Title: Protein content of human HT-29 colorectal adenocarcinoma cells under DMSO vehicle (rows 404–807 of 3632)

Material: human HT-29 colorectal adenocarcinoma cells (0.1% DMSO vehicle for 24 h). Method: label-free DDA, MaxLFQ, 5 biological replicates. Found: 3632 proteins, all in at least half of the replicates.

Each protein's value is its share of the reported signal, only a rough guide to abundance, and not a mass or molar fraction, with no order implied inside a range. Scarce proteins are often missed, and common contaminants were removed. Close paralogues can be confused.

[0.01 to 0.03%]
• A8K586 AP-3 complex subunit beta
• ABCC3
• ABCE1
• ABCF2
• ABCG2
• ACAA2
• ACAT1
• ACIN1
• ACOX1
• ACTB
• ACTR3
• ADPGK
• AGMAT
• AGPS
• AIMP2
• AK2
• AKR1B10
• ALDH2
• ALDH4A1
• ANP32A
• ANXA11
• APOOL
• ARF4
• ARF5
• ARL1
• ARPC1B
• ASPH
• ATAD3B
• ATP1B3
• ATP5F1E
• ATP5IF1
• ATP5MK
• ATP5PB
• ATP5PD
• ATP5PO
• ATP9A
• B4DI38 Adenylyl cyclase-associated protein 1
• B4E106 Monocarboxylate transporter 1
• BAIAP2L1
• BOP1
• BRI3BP
• BUD31
• CACYBP
• CAD
• CALR
• CANX
• CAPN1
• CCT3
• CCT4
• CCT6A
• CDS2
• CERS6
• CHCHD3
• CHD4
• CHERP
• CHID1
• CHTOP
• CISD2
• CLPTM1L
• CLTA
• CLTC
• CNP
• COPG1
• COQ6
• CORO7
• COX4I1
• COX5A
• COX6A1
• CPT1A
• CSE1L
• CSNK1A1
• CSTB
• CTNNB1
• CTSD
• CYBA
• CYC1
• CYCS
• CYP2S1
• CYTB
• DAZAP1
• DDX1
• DDX17
• DDX23
• DDX27
• DDX39B
• DDX6
• DERL2
• DHX15
• DNAJA1
• DNAJA3
• DNAJC19
• DNPEP
• DPM1
• DPY19L1
• DPYSL2
• ECH1
• ECHS1
• EDF1
• EEF1B2
• EEF1D
• EEF1E1
• EEF1G
• EIF2AK2
• EIF2S2
• EIF3B
• EIF4A1
• EIF4H
• EIF5B
• ELAVL1
• EMC1
• EMG1
• ENDOD1
• ERP29
• ESYT1
• ESYT2
• FAF2
• FAM120A
• FAM162A
• FAM3C
• FAR1
• FAU
• FEN1
• FIS1
• FKBP1A
• FLNB
• FUBP1
• GCNT3
• GDI2
• GEMIN4
• GFPT1
• GNB1
• GNPAT
• GOLT1B
• GOT2
• GPD2
• GPI
• GPRC5A
• GSN
• GSTK1
• GTF2I
• GTPBP4
• hCG_1984214
• HEL-S-95n
• HIBADH
• HINT2
• HMGB3
• HNRNPA0
• HNRNPAB
• HNRNPDL
• HNRNPH2
• HSD17B10
• HSP90AA1
• HSPH1
• HTATIP2
• IK
• ILF2
• IMMT
• IQGAP1
• ITGA6
• ITGB4
• KHDRBS1
• KHSRP
• KRR1
• LAMTOR1
• LASP1
• LGALS3
• LMAN1
• LMAN2
• LONP1
• LPCAT3
• LRPPRC
• LUC7L2
• LUC7L3
• LYAR
• MAGT1
• MAN2A1
• MCCC2
• MCM3
• MCTS1
• MEPCE
• MGLL
• MGST2
• MGST3
• MICOS13
• MPDU1
• MRPL11
• MRPL13
• MRPL14
• MRPL16
• MRPL17
• MRPL19
• MRPL20
• MRPL22
• MRPL24
• MRPL32
• MRPL35
• MRPL37
• MRPL4
• MRPL41
• MRPL45
• MRPL49
• MRPL50
• MRPL55
• MRPL57
• MRPL9
• MRPS14
• MRPS15
• MRPS16
• MRPS18B
• MRPS2
• MRPS30
• MRPS7
• MRPS9
• MSI2
• MT-CO1
• MT-CO2
• MT-ND1
• MT-ND4
• MTCH1
• MTX2
• MYH14
• MYO6
• MYOF
• NACA
• NAMPT
• NAPA
• NARS1
• NAT10
• NCLN
• NDUFA12
• NDUFA13
• NDUFA9
• NDUFB11
• NDUFB3
• NDUFB6
• NDUFS6
• NDUFS7
• NDUFV1
• NDUFV2
• NHP2
• NIFK
• NMT1
• NOL9
• NOLC1
• NOP56
• NOP58
• NUDT21
• NUMA1
• NUP210
• OAS3
• OAT
• OGDH
• P4HB
• PA2G4
• PAICS
• PC
• PCBP1
• PCK2
• PDCD11
• PEBP1
• PELP1
• PES1
• PGAM1
• PGAM5
• PGD
• PIGK
• PIGT
• PKP3
• PLRG1
• PPA1
• PPA2
• PPP2CB
• PRDX2
• PRDX4
• PRDX5
• PRPF19
• PSIP1
• PSMD3
• PTGES2
• PUM3
• Q59EC0 Double-stranded RNA-specific adenosine deaminase
• Q59EK6 Heat shock protein 75 kDa, mitochondrial
• Q59ES3 Amino acid transporter
• QPCTL
• RAB11A
• RAB1A
• RAB25
• RAB5IF
• RAB6A
• RAC1
• RALA
• RANBP1
• RBM3
• RCC2
• RDH11
• RDH14
• REEP6
• RER1
• RNPS1
• RPF2
• RPL36A
• RPL37A
• RPL39
• RPL7L1
• RPS12
• RRAS2
• RTCB
• RTN3
• RTN4
• RUVBL1
• S100A16
• SAFB
• SAR1A
• SCD
• SDCBP
• SDHA
• SEC11C
• SEC61B
• SELENOI
• SEPTIN2
• SEPTIN7
• SERBP1
• SERPINH1
• SET
• SF1
• SF3B1
• SF3B3
• SF3B6
• SGPL1
• SH3BGRL3
• SLC16A1
• SLC25A13
• SLC35B2
• SLC3A2
• SLC67A1
• SLC7A5
• SMARCA5
• SNRNP200
• SNRPC
• SNRPE
• SPCS2
• SPINT2
• SPTLC1
• SRPRA
• SRPRB
• STAU1
• STT3B
• SUPT16H
• SYNGR2
• TARDBP
• TBL2
• TBL3
• TBRG4
• TECR
• TELO2
• TEX10
• TFAM
• TFG
• TFRC
• TIMM17B
• TIMM50
• TJP2
• TM9SF2
• TM9SF3
• TMED9
• TMEM167A
• TMEM205
• TMEM41B
• TMX1
• TOMM22
• TP53
• TPI1
• TRA2A
• TRAM1
• TRIM28
• TSPAN8
• TSPO
• TST
• TUBA4A
• U2AF2
• UBA1
• UBE2N
• UGDH
• UNC93B1
• UQCR10
• UQCRC2
• USP9X
• UTP18
• UTP23
• UTP4
• VAMP3
• VAPA
• VASP
• VCP
• VIL1
• VKORC1L1
• VMP1
• WDR1
• WLS
• YARS2
• YIF1A
• YWHAH
• YWHAZ
• ZNF207